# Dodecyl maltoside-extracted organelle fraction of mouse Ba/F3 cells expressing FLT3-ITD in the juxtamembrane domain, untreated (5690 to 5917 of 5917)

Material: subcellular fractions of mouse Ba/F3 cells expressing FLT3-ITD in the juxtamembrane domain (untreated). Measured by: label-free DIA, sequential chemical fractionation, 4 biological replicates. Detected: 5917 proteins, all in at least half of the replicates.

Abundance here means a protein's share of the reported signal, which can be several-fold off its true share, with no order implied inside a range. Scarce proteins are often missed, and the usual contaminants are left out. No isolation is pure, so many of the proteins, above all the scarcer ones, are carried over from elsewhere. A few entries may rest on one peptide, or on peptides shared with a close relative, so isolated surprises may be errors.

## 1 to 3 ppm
- Arap1
- Arl14ep
- Atp8b2
- Cbx8
- Cdc45
- Cln8
- Cnot6
- Csf1
- Diaph2
- Dym
- Faap20
- Foxk2
- Fut10
- Fyb2
- Gmcl1
- Gmeb1
- Gmnn
- Gvin1
- Havcr2
- Heatr5a
- Hectd3
- Hsd3b7
- Il16
- Ing4
- Kmt5c
- Maea
- Med29
- Mvd
- N6amt1
- Naa60
- Nsmce3
- Nupl2
- Paqr7
- Pdzd11
- Phf14
- Pik3c2a
- Pip5k1a
- Plekhh2
- Pnisr
- Ppm1f
- Prmt7
- Rai1
- Rest
- Rhoq
- Rmnd5a
- Rps6ka5
- S100a1
- Sash3
- Sec61a2
- Senp7
- Slc1a3
- Slc2a9
- Szrd1
- Tada1
- Taf6
- Tarbp2
- Tceanc2
- Trim23
- Vps51
- Xk
- Xrn1
- Zbtb7a
- Zc3hav1l
- Zkscan1
- Zmym4
- Znf318

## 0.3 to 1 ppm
- 1700017B05Rik
- Aff1
- Ankrd44
- Ap4b1
- Ap4e1
- Arap3
- Arf2
- Asxl1
- Atf7
- Atrip
- Atxn1
- Aven
- B4galt3
- Blm
- Bloc1s5
- Cda
- Cenpc
- Cenpk
- Chek1
- Cklf
- Cnr2
- Cops7b
- Crebbp
- Csl
- Cst7
- Cul5
- Cwf19l2
- Dda1
- Dennd2d
- Dennd4a
- Depdc7
- Dis3l2
- Dnmt3b
- Dock1
- Dpysl4
- Dtl
- Ehbp1
- Eif1b
- Elf2
- Ep300
- Epsti1
- Ess2
- Exoc6
- Fnip1
- Foxo3
- Gab2
- Gm5478
- Grap
- Haus3
- Haus4
- Haus8
- Homer3
- Ifitm6
- Ifrd1
- Ikbkg
- Ing5
- Inpp1
- Ipo8
- Isg20
- Kansl2
- Kat6a
- Kat8
- Klhl26
- Kntc1
- Lcmt1
- Llgl1
- Lsm11
- Mcf2l
- Mcm10
- Med6
- Mkln1
- Mob2
- Msl2
- Mtatp6
- Mthfsd
- Mttp
- Nacc1
- Nagk
- Neurl4
- Nf2
- Nfix
- Nt5dc1
- Nuf2
- Ogfr
- Orai3
- Osbpl7
- P2ry1
- Patz1
- Pdxp
- Phka2
- Pias1
- Pip4k2c
- Pld2
- Polr3c
- Pop5
- Ppp1r11
- Ppp4r1
- Psrc1
- Ptrhd1
- Ranbp10
- Rbsn
- Rfng
- Rgcc
- Rgn
- Rgs3
- Rpf1
- Rwdd4
- Samd9l
- Scaf1
- Scnm1
- Serac1
- Serf2
- Sgf29
- Sgk3
- Shank3
- Sla
- Slc35b3
- Slc4a10
- Slc7a6os
- Smad2
- Smarcal1
- Snx13
- Spred2
- Srek1ip1
- Ssh3
- Taf11
- Tango2
- Tigit
- Tmtc4
- Tprkb
- Trappc9
- Tsc22d2
- Wdyhv1
- Zbtb33
- Zbtb7b
- Zc3h3
- Zfp64
- Zfp644
- Zhx1
- Zmat3
- Zmym1
- Zzz3

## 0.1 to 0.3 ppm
- Brsk2
- Ccdc186
- Cyth4
- Dop1b
- Fzr1
- Grm1
- Mindy2
- Nadsyn1
- Nckap5l
- Plekha8
- Rubcn
- Sec14l1
- Slc12a7
- Tpmt
- Traf7
- Ubr3
- Yipf2
- Zdhhc24

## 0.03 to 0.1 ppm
- Borcs8
- Pcgf6